# SUV39H1, Histone-lysine N-methyltransferase SUV39H1 in Homo sapiens [O43463]

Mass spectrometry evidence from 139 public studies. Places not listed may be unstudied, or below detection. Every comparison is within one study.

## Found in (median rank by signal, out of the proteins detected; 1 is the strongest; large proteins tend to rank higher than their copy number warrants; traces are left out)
vertebra bone marrow	no. 1200 of 5400 (1 study)
Flp-In T-REx 293 cells	no. 2500 of 8300 (1 study)
pelvis bone marrow	no. 2100 of 5500 (1 study)
OVCAR-3 cells	no. 2400 of 7300 (1 study)
CD4+ T cells	no. 3100 of 7700 (2 studies, 1600 to 4600)
PEO1 cells	no. 2800 of 6300 (1 study)
KBM-7 cells	no. 3200 of 7500 (1 study)
NALM-6 cells	no. 3300 of 8100 (1 study)
embryoid bodies	no. 3900 of 9500 (1 study)
IMR-90 cells	no. 3700 of 8500 (1 study)
MIA PaCa-2 cells	no. 3400 of 7000 (3 studies, 2400 to 3600)
NCI-H660 cells	no. 4000 of 9500 (1 study)
RPMI-8226 cells	no. 3300 of 6200 (2 studies, 3100 to 3500)
OV81.2 cells	no. 3700 of 7200 (1 study)
THP-1 cells	no. 3500 of 6000 (2 studies, 2600 to 4300)
NCI-H929 cells	no. 4200 of 8500 (1 study)
germinal vesicle oocytes	no. 3700 of 6000 (1 study)
2-cell embryo	no. 3700 of 6100 (1 study)
HEK293 cells	no. 4200 of 7700 (9 studies, middle half 3700 to 4800)
K562 cells	no. 4200 of 7700 (9 studies, middle half 4100 to 4300)
U937 cells	no. 4000 of 6800 (2 studies, 3900 to 4200)
BE(2)-C cells	no. 4200 of 7400 (1 study)
JJN-3 cells	no. 4600 of 8400 (1 study)
HAP1 cells	no. 4300 of 7400 (6 studies, 3100 to 5500)
U1 cells (Homo sapiens with Human immunodeficiency virus 1)	no. 4000 of 6400 (1 study)
LP-1 cells	no. 4500 of 8100 (1 study)
LS174T cells	no. 3900 of 6000 (1 study)
HEK293T cells	no. 4700 of 8500 (6 studies, 3900 to 6200)
T cells	no. 3800 of 5400 (1 study)
HEK293 Flp-In cells	no. 4800 of 8400 (1 study)
TIG-3 cells	no. 4200 of 6700 (1 study)
1321N1 cells	no. 5400 of 11000 (1 study)
MM.1S cells	no. 4300 of 6800 (3 studies, 3100 to 4600)
CD8+ CAR-T cells	no. 4200 of 6400 (1 study)
SUM159PT cells	no. 4500 of 7200 (1 study)
OPM-2 cells	no. 4800 of 8100 (1 study)
KYSE-270 cells	no. 4800 of 8300 (1 study)
HT-29 cells	no. 4400 of 6800 (1 study)
U2OS cells	no. 4700 of 7600 (5 studies, 1800 to 6300)
embryonic stem cells	no. 4900 of 8100 (2 studies, 4400 to 5400)
Jurkat cells	no. 5000 of 8400 (2 studies, 4600 to 5500)
T-ALL cells	no. 4800 of 7500 (1 study)
SEM cells	no. 5000 of 8100 (1 study)
SW480 cells	no. 5200 of 8800 (2 studies, 4400 to 6000)
SH-SY5Y cells	no. 5400 of 9400 (1 study)
induced pluripotent stem cells	no. 5000 of 7800 (7 studies, 3900 to 5600)
RKO cells	no. 4700 of 7000 (1 study)
Flp-In 293 cells	no. 5000 of 7700 (1 study)
fibroblasts	no. 4900 of 7600 (1 study)
293T cells	no. 4900 of 7600 (1 study)
Huh7 cells (Homo sapiens with Severe acute respiratory syndrome coronavirus 2)	no. 5000 of 7600 (1 study)
293T cells (Homo sapiens with Severe acute respiratory syndrome coronavirus 2)	no. 5000 of 7600 (1 study)
A549 cells	no. 5200 of 8000 (2 studies, 4900 to 5400)
OCI-Ly1 cells	no. 5200 of 7900 (1 study)
cancer cell lines	no. 5000 of 7300 (1 study)
MDA-MB-231 cells	no. 5700 of 9300 (2 studies, 5000 to 6400)
A375 cells	no. 5600 of 9000 (1 study)
T-REx-293 cells	no. 5800 of 8900 (1 study)
SK-MEL-2 cells	no. 5500 of 8000 (1 study)
Huh7 cells	no. 5800 of 8700 (4 studies, 4100 to 7100)
LNCaP cells	no. 5900 of 8800 (1 study)
PC-3 cells	no. 6000 of 9000 (1 study)
HCT116 cells	no. 6300 of 9900 (2 studies, 5800 to 6800)
D283 Med cells	no. 6500 of 9600 (1 study)

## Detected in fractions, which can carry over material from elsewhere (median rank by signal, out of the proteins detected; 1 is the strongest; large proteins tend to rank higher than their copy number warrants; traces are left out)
Huh7 cells, nucleus	no. 920 of 4200 (1 study)

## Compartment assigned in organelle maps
nucleus	NCI-H1975 cells, NCI-H2009 cells, NCI-H727 cells, HEK293 cells
nucleus, including nucleolus	HCC827 cells, NCI-H322 cells, U251 cells

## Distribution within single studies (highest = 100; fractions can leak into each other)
HCC1954 cells 100, LCC2 cells 90, BT-549 cells 77, HCC1937 cells 71, down to HCC70 cells 51
CAL-51 cells 100, MDA-MB-157 cells 87, SUM149PT cells 76, T47D cells 69, down to HCC38 cells 47
MDA-MB-231 cells 100, BT-549 cells 76, HCC2157 cells 73, MDA-MB-453 cells 72, down to SUM185PE cells 41
NOMO-1 cells 100, K562 cells 86, MOLM-16 cells 45

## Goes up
primary B cells isolated from human peripheral blood and cultured | EBV infection (4 days) vs uninfected | 2.7× (n=3)
primary B cells isolated from human peripheral blood and cultured | EBV infection (7 days) vs uninfected | 2× (n=3)
primary B cells isolated from human peripheral blood and cultured | EBV infection (14 days) vs uninfected | 1.7× (n=3)
cultured human cells | covalent PIN1 inhibitor CL74 vs DMSO | 1.3× (n=2)
human HCT116 colorectal cancer cells | BRG1 knockout after 8 months vs early time point | 1.7× (n=2)
human HEK293T cells | MLN4924 (2 µM, 24 h) vs DMSO | 2.5× (n=3)
human HEK293T cells | chronic heat stress 39 °C for 1 day vs 37 °C, wild type | 1.8× (n=3)
human induced pluripotent stem cells 201B7 vs human dermal fibroblasts HDF1388 in culture | iPSC 201B7 vs parental dermal fibroblasts | quantified only in iPSC (n=3)
early-stage non-small cell lung cancer tumours | large cell neuroendocrine carcinoma vs adenocarcinoma | 1.4× (n=10)
human PaTu-8988T pancreatic cancer cells | 5 uM brequinar (24 h) vs DMSO | 1.4× (n=3)
human PSN1 pancreatic cancer cells | JNJ-64619178 plus indisulam (96 h) vs DMSO | 1.8× (n=8)
human SW620 colorectal adenocarcinoma cells expressing HLA-A*03:01 | chemotherapy vs DMSO | 1.5× (n=3)
chromatin fraction of human U2OS cells | H2O2 (60 min) vs untreated | 1.6× (n=4)

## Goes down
human A431 epidermoid carcinoma cells | gefitinib (24 h) vs untreated, both with control siRNA | 1.4× (n=3)
human A431 epidermoid carcinoma cells | gefitinib (48 h) vs untreated, both with control siRNA | 1.8× (n=3)
human Calu-3 cells | SARS-CoV-2 infection (24 h) vs mock | 1.5× (n=3)
human CD4+ T cells infected in vitro with wild-type HIV-1 | tazemetostat vs DMSO, wild-type HIV-1 infection | 1.8× (n=6)
human cerebral organoids derived from stem cells | day 43 vs day 0 of differentiation | 1.9× (n=4)
human cerebral organoids derived from stem cells | day 70 vs day 0 of differentiation | 2.5× (n=4)
human cerebral organoids derived from stem cells | day 120 vs day 0 of differentiation | 2.8× (n=4)
cultured human cells (FamC set) | Torin vs DMSO | 1.3× (n=4)
embryoid bodies differentiated from human hi12 iPSCs vs human hi12 induced pluripotent stem cells | embryoid bodies vs iPSCs | 1.5× (n=3)
embryoid bodies differentiated from human H9 embryonic stem cells vs human H9 embryonic stem cells | embryoid body differentiation vs undifferentiated stem cells | 1.7× (n=3)
embryoid bodies differentiated from human HS980 embryonic stem cells vs human HS980 embryonic stem cells | embryoid body differentiation vs undifferentiated stem cells | 1.5× (n=3)
FACS-sorted erythroid cells from in vitro differentiation of human CD34+ hematopoietic stem and progenitor cells | orthochromatic stage vs polychromatophilic stage | 1.6× (n=4)
human HCC827 lung adenocarcinoma cells | gefitinib-resistant HCC827/GR vs parental HCC827 | quantified only in HCC827 parental (n=3)
human HCT116 cells with auxin-inducible degron-tagged UPF1 | auxin-induced UPF1 depletion (24 h) vs DMSO | 1.6× (n=4)
human HEK293 Flp-In T-REx cells with tetracycline-induced KRAS-APEX2 fusion | KRAS G13D vs wild-type KRAS expression | 1.8× (n=3)
human HEK293T cells | chronic heat stress 39 °C for 4 days vs 37 °C, Hsp90β knockout | 1.8× (n=3)
proliferative early-passage human IMR90 lung fibroblasts | Inflachromene (5 days) vs untreated | quantified only in untreated (n=3)
proliferative early-passage human IMR90 lung fibroblasts | serum starvation (0.01% FBS, 1 day) vs complete medium | quantified only in untreated (n=3)
human IMR90 lung fibroblasts | replicative senescence vs proliferative, both treated with 8 uM Bortezomib for 4 h | 1.8× (n=4)
human hiPSC-derived Ngn2-induced neurons vs human hiPSCs | Ngn2-induced neurons (18 days) vs hiPSCs | 3.7× (n=2)
human iPSC-derived cells carrying doxycycline-inducible NGN2, cultured feeder-free | day 7 of neuronal induction vs undifferentiated iPSCs | quantified only in iPSC (n=3)
human iPSC-derived cells carrying doxycycline-inducible NGN2, cultured feeder-free | day 14 of neuronal induction vs undifferentiated iPSCs | quantified only in iPSC (n=3)
human induced pluripotent stem cells differentiated into keratinocytes in culture | day 17 of differentiation vs day 0 | 2.7× (n=5)
human KOLF2.1J iPSCs differentiated into neurons in culture | day 7 of neuronal differentiation vs undifferentiated iPSCs | 8× (n=5)
human KOLF2.1J iPSCs differentiated into neurons in culture | day 14 of neuronal differentiation vs undifferentiated iPSCs | quantified only in day 0 (n=5)
human KOLF2.1J iPSCs differentiated into neurons in culture | day 21 of neuronal differentiation vs undifferentiated iPSCs | quantified only in day 0 (n=5)
human KOLF2.1J iPSCs differentiated into neurons in culture | day 28 of neuronal differentiation vs undifferentiated iPSCs | quantified only in day 0 (n=5)
human LNCaP cells | compound T (48 h) vs DMSO | quantified only in LNCaP DMSO (n=3)
human MCF7 breast cancer cells | long-term estrogen-deprived (LTED) vs parental, both serum-starved and unstimulated | quantified only in parental 0 min (n=3)
human MDA-MB-231 breast cancer cells | CD44 siRNA knockdown vs control | 1.5× (n=3)
human MM.1S multiple myeloma cells | palbociclib (24 h) vs DMSO | 1.7× (n=2)
human MM.1S multiple myeloma cells | YKL-06-102 (24 h) vs DMSO | 1.5× (n=2)
human MOLM-14 acute myeloid leukemia cells | 100 nM crenolanib vs DMSO control | 2.1× (n=3)
human MOLM-14 acute myeloid leukemia cells | crenolanib plus HPI-1 combination vs DMSO control | 1.6× (n=3)
human NCI-H1944 lung adenocarcinoma cells | IFN-γ (48 h) vs no IFN-γ, both with negative control siRNA | 1.5× (n=3)
human OCI-Ly18 diffuse large B cell lymphoma cells | DOT1L inhibitor plus EZH2 inhibitor vs DMSO | 1.7× (n=4)
human OMM2.5 uveal melanoma cells expressing Cas9 with a doxycycline-inducible CDS2 sgRNA | doxycycline-induced CDS2 knockout vs DMSO vehicle | 3.4× (n=3)
human PANC-1 pancreatic cancer cells | RMC-7977 (24 h) vs DMSO | 2.3× (n=3)
human PaTu-8902 pancreatic cancer cells | 5 uM brequinar (7 days) vs DMSO | 1.8× (n=3)
human PC3 cells | compound T (48 h) vs DMSO | quantified only in PC3 DMSO (n=3)
human SH-SY5Y neuroblastoma cells | differentiation for 10 days vs undifferentiated, wild type | quantified only in WT undifferentiated (n=3)
human SW1222 colorectal cancer cells | hypoxia vs normoxia, both at pH 7.4 | 2.3× (n=3)
human SW1222 colorectal cancer cells | hypoxia vs normoxia, both at pH 6.4 | 3.6× (n=3)
human SW1222 colorectal cancer cells | acidic pH 6.4 vs pH 7.4, both in hypoxia | 2.1× (n=3)
PMA-differentiated human THP-1 macrophages | MVA infection (12 h) vs mock-infected (12 h) | 1.6× (n=2)
PMA-differentiated human THP-1 macrophages | MVA infection with cytosine arabinoside (12 h) vs mock-infected (12 h) | 1.7× (n=2)

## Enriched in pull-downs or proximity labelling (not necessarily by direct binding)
anti-HA immunoprecipitates from human HEK293 cells stably expressing GFP or HA-tagged mouse iRhom2 | wild-type iRhom2-3xHA pull-down vs GFP control | 3.7× (n=3)
human 293T cells | organic solvent extraction followed by Ti4+-IMAC capture vs total cell lysate | quantified only in Ti4+-IMAC capture (n=3)
streptavidin pull-downs after antibody-targeted ProtA-Turbo biotinylation in human U937 cells | H3K9me3-targeted ProtA-Turbo vs IgG-targeted control | 2.2× (n=3)

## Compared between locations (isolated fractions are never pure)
Homo sapiens HEK293F cells | nuclear fraction vs cytoplasmic fraction | quantified only in nucleus input (n=4)
Homo sapiens | HLE cells vs PH5CH hepatocytes | 1.7× higher (n=3)

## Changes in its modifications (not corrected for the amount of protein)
S391 phosphorylation (O43463): human OVCAR5 ovarian cancer cells | cisplatin for 24 h vs untreated, V5 control cells | 3.7× lower (n=4)
S391 phosphorylation (O43463): human PANC-1 pancreatic carcinoma cells | vvDD-IL2 vaccinia virus infection vs mock | 1.8× lower (n=4)
S391 phosphorylation (O43463): human pancreatic ductal adenocarcinoma cells | copanlisib (24 h) vs vehicle control (24 h) | 2.5× lower (n=3)
S391 phosphorylation (O43463): human pancreatic ductal adenocarcinoma cells | copanlisib plus subasumstat (24 h) vs vehicle control (24 h) | 2.2× lower (n=3)
S391 phosphorylation (O43463): human retinal pigment epithelial cells | okadaic acid vs untreated | 1.3× lower (n=3)
S391 phosphorylation (O43463): human RPE1 epithelial cells | DYRK1B-SFB overexpression (doxycycline, 36 h) vs DYRK1B control line | 1.7× lower (n=2)
S391 phosphorylation (O43463): human RPE-1 retinal pigment epithelial cells | DYRK1A(WT)-SFB overexpression vs parental | 4.1× lower (n=4)
S391 phosphorylation (O43463): human RPE-1 retinal pigment epithelial cells | kinase-dead DYRK1A(K188R)-SFB vs wild-type DYRK1A-SFB overexpression | 3.6× higher (n=4)
S391 phosphorylation (O43463): human pluripotent stem cells differentiating into cerebral organoids | 4 days vs 0 min of differentiation | 1.3× lower (n=4)
S391 phosphorylation (O43463): human pluripotent stem cells differentiating into cerebral organoids | 8 days vs 0 min of differentiation | 1.5× lower (n=4)
S391 phosphorylation (O43463): human SW-480 colorectal adenocarcinoma cells | LB-100 (4 µM, 12 h) vs untreated | 2× lower (n=4)
S391 phosphorylation (O43463): human U251 glioblastoma cells | 10 µM ALGERNON (72 h) vs untreated | 2.1× higher (n=4)